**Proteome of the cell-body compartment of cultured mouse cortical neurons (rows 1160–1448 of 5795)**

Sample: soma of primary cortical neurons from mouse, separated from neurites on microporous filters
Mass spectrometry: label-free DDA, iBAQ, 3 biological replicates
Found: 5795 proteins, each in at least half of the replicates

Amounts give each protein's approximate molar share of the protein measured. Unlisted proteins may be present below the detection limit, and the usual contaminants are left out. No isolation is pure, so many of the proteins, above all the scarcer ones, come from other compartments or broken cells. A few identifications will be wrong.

rank,gene,name,abundance (%)
1160,Gnb5,Guanine nucleotide-binding protein subunit beta-5,0.016
1161,Purg,Purine-rich element-binding protein gamma,0.016
1162,Sirpa,Tyrosine-protein phosphatase non-receptor type substrate 1,0.016
1163,Pc,"Pyruvate carboxylase, mitochondrial",0.016
1164,Bcap31,B-cell receptor-associated protein 31,0.016
1165,Chmp1a,Charged multivesicular body protein 1a,0.016
1166,Cops8,COP9 signalosome complex subunit 8,0.016
1167,Prxl2b,Prostamide/prostaglandin F synthase,0.016
1168,Prmt5,Protein arginine N-methyltransferase 5,0.016
1169,Mpp2,MAGUK p55 subfamily member 2,0.016
1170,Csde1,Cold shock domain-containing protein E1,0.015
1171,Arpc5l,Actin-related protein 2/3 complex subunit 5-like protein,0.015
1172,Shmt2,"Serine hydroxymethyltransferase, mitochondrial",0.015
1173,Ppm1h,Protein phosphatase 1H,0.015
1174,Tomm7,Mitochondrial import receptor subunit TOM7 homolog,0.015
1175,Rbm39,RNA-binding protein 39,0.015
1176,Adss2,Adenylosuccinate synthetase isozyme 2,0.015
1177,Pgm1,Phosphoglucomutase-1,0.015
1178,Gmps,GMP synthase [glutamine-hydrolyzing],0.015
1179,Cars1,"Cysteine--tRNA ligase, cytoplasmic",0.015
1180,Psmc3,26S proteasome regulatory subunit 6A,0.015
1181,Hint2,Adenosine 5'-monophosphoramidase HINT2,0.015
1182,Ppp2r5d,Serine/threonine-protein phosphatase 2A 56 kDa regulatory subunit,0.015
1183,Tmem11,"Transmembrane protein 11, mitochondrial",0.015
1184,Naxd,ATP-dependent (S)-NAD(P)H-hydrate dehydratase,0.015
1185,Dynlt3,Dynein light chain Tctex-type 3,0.015
1186,Emd,Emerin,0.015
1187,Rbbp9,Serine hydrolase RBBP9,0.015
1188,Atp6ap2,Renin receptor,0.015
1189,Cadm4,Cell adhesion molecule 4,0.015
1190,Opa3,Optic atrophy 3 protein homolog,0.015
1191,Rab21,Ras-related protein Rab-21,0.015
1192,Hmgcl,"Hydroxymethylglutaryl-CoA lyase, mitochondrial",0.015
1193,Nop56,Nucleolar protein 56,0.015
1194,Tspan7,Tetraspanin-7,0.015
1195,Ttyh3,Protein tweety homolog 3,0.015
1196,Gucy1a1,Guanylate cyclase soluble subunit alpha-1,0.015
1197,Dmtn,Dematin,0.015
1198,Ubap2l,Ubiquitin-associated protein 2-like,0.015
1199,Atad1,Outer mitochondrial transmembrane helix translocase,0.015
1200,Dync1li2,Cytoplasmic dynein 1 light intermediate chain 2,0.015
1201,Marchf5,E3 ubiquitin-protein ligase MARCHF5,0.015
1202,Ncs1,Neuronal calcium sensor 1,0.015
1203,Acaa2,"3-ketoacyl-CoA thiolase, mitochondrial",0.015
1204,Nop58,Nucleolar protein 58,0.015
1205,Mturn,Maturin,0.015
1206,Anxa7,Annexin A7,0.015
1207,Srsf10,Serine/arginine-rich splicing factor 10,0.015
1208,Lsm7,U6 snRNA-associated Sm-like protein LSm7,0.015
1209,Cd99l2,CD99 antigen-like protein 2,0.015
1210,Abhd6,Monoacylglycerol lipase ABHD6,0.015
1211,Fech,"Ferrochelatase, mitochondrial",0.015
1212,Ak4,"Adenylate kinase 4, mitochondrial",0.015
1213,Aldh18a1,Delta-1-pyrroline-5-carboxylate synthase,0.015
1214,Dctn4,Dynactin subunit 4,0.015
1215,Aspscr1,Tether containing UBX domain for GLUT4,0.015
1216,Acot13,Acyl-coenzyme A thioesterase 13,0.015
1217,Arf3,ADP-ribosylation factor 3,0.015
1218,Iars2,"Isoleucine--tRNA ligase, mitochondrial",0.015
1219,Lmna,Prelamin-A/C,0.015
1220,Isoc2a,Isochorismatase domain-containing protein 2A,0.015
1221,Samm50,Sorting and assembly machinery component 50 homolog,0.015
1222,Plppr4,Phospholipid phosphatase-related protein type 4,0.014
1223,Rcn1,Reticulocalbin-1,0.014
1224,Sarnp,SAP domain-containing ribonucleoprotein,0.014
1225,Atic,Bifunctional purine biosynthesis protein ATIC,0.014
1226,Ube2k,Ubiquitin-conjugating enzyme E2 K,0.014
1227,Clptm1,Putative lipid scramblase CLPTM1,0.014
1228,Kpna3,Importin subunit alpha-4,0.014
1229,Cyb5r1,NADH-cytochrome b5 reductase 1,0.014
1230,Aldh1b1,"Aldehyde dehydrogenase X, mitochondrial",0.014
1231,Lsm6,U6 snRNA-associated Sm-like protein LSm6,0.014
1232,Itfg1,T-cell immunomodulatory protein,0.014
1233,Faah,Fatty-acid amide hydrolase 1,0.014
1234,Gad1,Glutamate decarboxylase 1,0.014
1235,Trappc6b,Trafficking protein particle complex subunit 6B,0.014
1236,Prmt1,Protein arginine N-methyltransferase 1,0.014
1237,Sec31a,Protein transport protein Sec31A,0.014
1238,Etf1,Eukaryotic peptide chain release factor subunit 1,0.014
1239,Tmem33,Transmembrane protein 33,0.014
1240,Ggt7,Glutathione hydrolase 7,0.014
1241,Selenoi,Ethanolaminephosphotransferase 1,0.014
1242,Flot1,Flotillin-1,0.014
1243,Adrm1,Proteasomal ubiquitin receptor ADRM1,0.014
1244,Srgap2,SLIT-ROBO Rho GTPase-activating protein 2,0.014
1245,Clpp,"ATP-dependent Clp protease proteolytic subunit, mitochondrial",0.014
1246,Romo1,Reactive oxygen species modulator 1,0.014
1247,Ewsr1,RNA-binding protein EWS,0.014
1248,Ttll12,Tubulin--tyrosine ligase-like protein 12,0.014
1249,Nif3l1,NIF3-like protein 1,0.014
1250,Qars1,Glutamine--tRNA ligase,0.014
1251,G6pdx,Glucose-6-phosphate 1-dehydrogenase X,0.014
1252,Gad2,Glutamate decarboxylase 2,0.014
1253,Lamtor2,Ragulator complex protein LAMTOR2,0.014
1254,Fkbp1b,Peptidyl-prolyl cis-trans isomerase FKBP1B,0.014
1255,Sdf2,Stromal cell-derived factor 2,0.014
1256,Prkar1a,cAMP-dependent protein kinase type I-alpha regulatory subunit,0.014
1257,Ngef,Ephexin-1,0.014
1258,Nsg1,Neuronal vesicle trafficking-associated protein 1,0.014
1259,Dlg4,Disks large homolog 4,0.014
1260,Tusc3,Dolichyl-diphosphooligosaccharide--protein glycosyltransferase subunit TUSC3,0.014
1261,Ahcyl1,S-adenosylhomocysteine hydrolase-like protein 1,0.014
1262,Snrpc,U1 small nuclear ribonucleoprotein C,0.014
1263,Git1,ARF GTPase-activating protein GIT1,0.014
1264,Glul,Glutamine synthetase,0.014
1265,G3bp1,Ras GTPase-activating protein-binding protein 1,0.014
1266,Capza1,F-actin-capping protein subunit alpha-1,0.014
1267,Sec61a1,Protein transport protein Sec61 subunit alpha isoform 1,0.014
1268,Baiap2,BAR/IMD domain-containing adapter protein 2,0.014
1269,2410002F23Rik,RIKEN cDNA 2410002F23 gene,0.014
1270,Tomm5,Mitochondrial import receptor subunit TOM5 homolog,0.014
1271,Dpm3,Dolichol-phosphate mannosyltransferase subunit 3,0.014
1272,Slc1a4,Neutral amino acid transporter A,0.014
1273,Gatd1,Glutamine amidotransferase-like class 1 domain-containing protein 1,0.014
1274,Rnps1,RNA-binding protein with serine-rich domain 1,0.014
1275,Tm9sf4,Transmembrane 9 superfamily member 4,0.014
1276,Hadhb,"Trifunctional enzyme subunit beta, mitochondrial",0.014
1277,Lamtor4,Ragulator complex protein LAMTOR4,0.014
1278,Snx2,Sorting nexin-2,0.013
1279,Sdhd,"Succinate dehydrogenase [ubiquinone] cytochrome b small subunit, mitochondrial",0.013
1280,Wdr7,WD repeat-containing protein 7,0.013
1281,Snx27,Sorting nexin-27,0.013
1282,Rnf14,E3 ubiquitin-protein ligase RNF14,0.013
1283,Lin7a,Protein lin-7 homolog A,0.013
1284,Ckap5,Cytoskeleton-associated protein 5,0.013
1285,Eif2s3x,"Eukaryotic translation initiation factor 2 subunit 3, X-linked",0.013
1286,Rras2,Ras-related protein R-Ras2,0.013
1287,Chordc1,Cysteine and histidine-rich domain-containing protein 1,0.013
1288,Ube2d1,Ubiquitin-conjugating enzyme E2 D1,0.013
1289,Tars1,"Threonine--tRNA ligase 1, cytoplasmic",0.013
1290,Ppil1,Peptidyl-prolyl cis-trans isomerase-like 1,0.013
1291,Erc1,ELKS/Rab6-interacting/CAST family member 1,0.013
1292,Bzw1,eIF5-mimic protein 2,0.013
1293,Armc10,Armadillo repeat-containing protein 10,0.013
1294,Atad3a,ATPase family AAA domain-containing protein 3A,0.013
1295,Sae1,SUMO-activating enzyme subunit 1,0.013
1296,Snrpa1,U2 small nuclear ribonucleoprotein A',0.013
1297,Hook3,Protein Hook homolog 3,0.013
1298,Scarb2,Lysosome membrane protein 2,0.013
1299,Hpca,Neuron-specific calcium-binding protein hippocalcin,0.013
1300,Nceh1,Neutral cholesterol ester hydrolase 1,0.013
1301,Capzb,F-actin-capping protein subunit beta,0.013
1302,Gpsm1,G-protein-signaling modulator 1,0.013
1303,Eif3g,Eukaryotic translation initiation factor 3 subunit G,0.013
1304,Ube3a,Ubiquitin-protein ligase E3A,0.013
1305,Rbbp4,Histone-binding protein RBBP4,0.013
1306,Ist1,IST1 homolog,0.013
1307,Cask,Peripheral plasma membrane protein CASK,0.013
1308,Pfdn2,Prefoldin subunit 2,0.013
1309,Vat1l,Synaptic vesicle membrane protein VAT-1 homolog-like,0.013
1310,Rogdi,Protein rogdi homolog,0.013
1311,Pcbp3,Poly(rC)-binding protein 3,0.013
1312,Ak5,Adenylate kinase isoenzyme 5,0.013
1313,Bcl2l13,Bcl-2-like protein 13,0.013
1314,Psmd5,26S proteasome non-ATPase regulatory subunit 5,0.013
1315,Eif3c,Eukaryotic translation initiation factor 3 subunit C,0.013
1316,Ogt,UDP-N-acetylglucosamine--peptide N-acetylglucosaminyltransferase 110 kDa subunit,0.013
1317,Ppp1ca,Serine/threonine-protein phosphatase PP1-alpha catalytic subunit,0.013
1318,Eif2b1,Translation initiation factor eIF2B subunit alpha,0.013
1319,Acp1,Low molecular weight phosphotyrosine protein phosphatase,0.013
1320,Acbd3,Golgi resident protein GCP60,0.013
1321,Rnmt,mRNA cap guanine-N(7) methyltransferase,0.013
1322,Itm2c,Integral membrane protein 2C,0.013
1323,Aco1,Cytoplasmic aconitate hydratase,0.013
1324,Dmxl2,DmX-like protein 2,0.013
1325,Gsk3a,Glycogen synthase kinase-3 alpha,0.013
1326,Osbpl1a,Oxysterol-binding protein-related protein 1,0.013
1327,Hdhd2,Haloacid dehalogenase-like hydrolase domain-containing protein 2,0.013
1328,Ndrg2,Protein NDRG2,0.013
1329,Comt,Catechol O-methyltransferase,0.013
1330,Epn1,Epsin-1,0.013
1331,Rab12,Ras-related protein Rab-12,0.013
1332,Dpp3,Dipeptidyl peptidase 3,0.013
1333,Pcyt2,Ethanolamine-phosphate cytidylyltransferase,0.013
1334,Prkcb,Protein kinase C beta type,0.013
1335,Timm50,Mitochondrial import inner membrane translocase subunit TIM50,0.013
1336,Tmem65,Transmembrane protein 65,0.013
1337,Agpat4,1-acyl-sn-glycerol-3-phosphate acyltransferase delta,0.013
1338,Uba5,Ubiquitin-like modifier-activating enzyme 5,0.013
1339,Ethe1,"Persulfide dioxygenase ETHE1, mitochondrial",0.013
1340,Stoml2,"Stomatin-like protein 2, mitochondrial",0.013
1341,Sdc3,Syndecan-3,0.012
1342,Sult4a1,Sulfotransferase 4A1,0.012
1343,Fyn,Tyrosine-protein kinase Fyn,0.012
1344,Rbm14,RNA-binding protein 14,0.012
1345,Mllt11,Protein AF1q,0.012
1346,Tmed9,Transmembrane emp24 domain-containing protein 9,0.012
1347,Ruvbl2,RuvB-like 2,0.012
1348,Mrps16,Small ribosomal subunit protein bS16m,0.012
1349,Pccb,"Propionyl-CoA carboxylase beta chain, mitochondrial",0.012
1350,Gcat,"2-amino-3-ketobutyrate coenzyme A ligase, mitochondrial",0.012
1351,Mlf2,Myeloid leukemia factor 2,0.012
1352,Septin9,Septin-9,0.012
1353,Ide,Insulin-degrading enzyme,0.012
1354,Chchd4,Mitochondrial intermembrane space import and assembly protein 40,0.012
1355,Sar1b,Small COPII coat GTPase SAR1B,0.012
1356,Ssr1,Translocon-associated protein subunit alpha,0.012
1357,Mdp1,Magnesium-dependent phosphatase 1,0.012
1358,Ccdc47,PAT complex subunit CCDC47,0.012
1359,Clip2,CAP-Gly domain-containing linker protein 2,0.012
1360,Ubxn1,UBX domain-containing protein 1,0.012
1361,Kras,GTPase KRas,0.012
1362,Pdk1,"[Pyruvate dehydrogenase (acetyl-transferring)] kinase isozyme 1, mitochondrial",0.012
1363,Ipo9,Importin-9,0.012
1364,Sdcbp,Syntenin-1,0.012
1365,Anp32b,Acidic leucine-rich nuclear phosphoprotein 32 family member B,0.012
1366,Fbxl16,F-box/LRR-repeat protein 16,0.012
1367,Arl15,ADP-ribosylation factor-like protein 15,0.012
1368,Stub1,E3 ubiquitin-protein ligase CHIP,0.012
1369,Tsg101,Tumor susceptibility gene 101 protein,0.012
1370,Trim3,Tripartite motif-containing protein 3,0.012
1371,Gspt1,Eukaryotic peptide chain release factor GTP-binding subunit ERF3A,0.012
1372,Sarm1,NAD(+) hydrolase SARM1,0.012
1373,Prkce,Protein kinase C epsilon type,0.012
1374,Appl1,DCC-interacting protein 13-alpha,0.012
1375,Hspa4l,Heat shock 70 kDa protein 4L,0.012
1376,Micos13,MICOS complex subunit MIC13,0.012
1377,Top2b,DNA topoisomerase 2-beta,0.012
1378,Flot2,Flotillin-2,0.012
1379,Pcp4,Calmodulin regulator protein PCP4,0.012
1380,Pcsk1n,ProSAAS,0.012
1381,Znf512,Zinc finger protein 512,0.012
1382,Acsl1,Long-chain-fatty-acid--CoA ligase 1,0.012
1383,Ndrg3,Protein NDRG3,0.012
1384,Tomm34,Mitochondrial import receptor subunit TOM34,0.012
1385,Slc8a1,Sodium/calcium exchanger 1,0.012
1386,Upf1,Regulator of nonsense transcripts 1,0.012
1387,Dnajc11,DnaJ homolog subfamily C member 11,0.012
1388,Kif3a,Kinesin-like protein KIF3A,0.012
1389,Hars1,"Histidine--tRNA ligase, cytoplasmic",0.012
1390,Gabarapl2,Gamma-aminobutyric acid receptor-associated protein-like 2,0.012
1391,Slc8a2,Sodium/calcium exchanger 2,0.012
1392,Reep2,Receptor expression-enhancing protein 2,0.012
1393,Txndc5,Thioredoxin domain-containing protein 5,0.012
1394,Uba2,SUMO-activating enzyme subunit 2,0.012
1395,Lcmt1,Leucine carboxyl methyltransferase 1,0.012
1396,Rab4a,Ras-related protein Rab-4A,0.012
1397,Atp1b2,Sodium/potassium-transporting ATPase subunit beta-2,0.012
1398,Prune1,Exopolyphosphatase PRUNE1,0.012
1399,Mpi,Mannose-6-phosphate isomerase,0.012
1400,Bola1,BolA-like protein 1,0.012
1401,Pmpca,Mitochondrial-processing peptidase subunit alpha,0.012
1402,Sec61a2,Protein transport protein Sec61 subunit alpha isoform 2,0.012
1403,Cryzl1,Quinone oxidoreductase-like protein 1,0.012
1404,Zc2hc1a,Zinc finger C2HC domain-containing protein 1A,0.012
1405,Sf3a3,Splicing factor 3A subunit 3,0.012
1406,Nectin1,Nectin-1,0.012
1407,Eif3j1/Eif3j2,Eukaryotic translation initiation factor 3 subunit J-A,0.012
1408,Csnk1a1,Casein kinase I isoform alpha,0.012
1409,Ubl4a,Ubiquitin-like protein 4A,0.012
1410,Rasgrp2,RAS guanyl-releasing protein 2,0.012
1411,Akap7,A-kinase anchor protein 7 isoform alpha,0.011
1412,Dlg2,Disks large homolog 2,0.011
1413,Timm8a1/Timm8a2,Mitochondrial import inner membrane translocase subunit Tim8 A,0.011
1414,Sez6l2,Seizure 6-like protein 2,0.011
1415,Strn,Striatin,0.011
1416,Ppfia3,Liprin-alpha-3,0.011
1417,Sh3glb1,Endophilin-B1,0.011
1418,Ppt1,Palmitoyl-protein thioesterase 1,0.011
1419,Plcxd3,PI-PLC X domain-containing protein 3,0.011
1420,Wdr82,WD repeat-containing protein 82,0.011
1421,Tmem258,Dolichyl-diphosphooligosaccharide--protein glycosyltransferase subunit TMEM258,0.011
1422,Omg,Oligodendrocyte-myelin glycoprotein,0.011
1423,Ss18l1,Calcium-responsive transactivator,0.011
1424,Ap3s1,AP-3 complex subunit sigma-1,0.011
1425,Psat1,Phosphoserine aminotransferase,0.011
1426,Sf3b1,Splicing factor 3B subunit 1,0.011
1427,Ier3ip1,Immediate early response 3-interacting protein 1,0.011
1428,Septin11,Septin-11,0.011
1429,Icam5,Intercellular adhesion molecule 5,0.011
1430,Crk,Adapter molecule crk,0.011
1431,Lzic,Protein LZIC,0.011
1432,Apmap,Adipocyte plasma membrane-associated protein,0.011
1433,Rabif,Guanine nucleotide exchange factor MSS4,0.011
1434,Nfu1,"NFU1 iron-sulfur cluster scaffold homolog, mitochondrial",0.011
1435,Dhx15,ATP-dependent RNA helicase DHX15,0.011
1436,Galk1,Galactokinase,0.011
1437,Plpbp,Pyridoxal phosphate homeostasis protein,0.011
1438,Sf3b3,Splicing factor 3B subunit 3,0.011
1439,Uchl3,Ubiquitin carboxyl-terminal hydrolase isozyme L3,0.011
1440,Ncln,BOS complex subunit NCLN,0.011
1441,Cpne6,Copine-6,0.011
1442,Prkar1b,cAMP-dependent protein kinase type I-beta regulatory subunit,0.011
1443,Lss,Lanosterol synthase,0.011
1444,Ppp5c,Serine/threonine-protein phosphatase 5,0.011
1445,Vps26a,Vacuolar protein sorting-associated protein 26A,0.011
1446,Eif1b,Eukaryotic translation initiation factor 1b,0.011
1447,Add3,Gamma-adducin,0.011
1448,Mat2a,S-adenosylmethionine synthase isoform type-2,0.011